== Schizosaccharomyces pombe fsc1 FAS1 domain-containing protein fsc1 [O94439] ==

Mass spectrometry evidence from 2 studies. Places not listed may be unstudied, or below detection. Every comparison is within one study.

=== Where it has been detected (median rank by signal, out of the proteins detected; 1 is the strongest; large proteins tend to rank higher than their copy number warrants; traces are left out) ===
  cultured cells | no. 2400 of 3600 (1 study)

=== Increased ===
  phosphate-free medium for 4 h vs before starvation — Schizosaccharomyces pombe whole-cell lysates — 1.4-fold
  phosphate-free medium for 8 h vs before starvation — Schizosaccharomyces pombe whole-cell lysates — 1.9-fold
  phosphate-free medium for 12 h vs before starvation — Schizosaccharomyces pombe whole-cell lysates — 2.4-fold
  phosphate-free medium for 24 h vs before starvation — Schizosaccharomyces pombe whole-cell lysates — 3.2-fold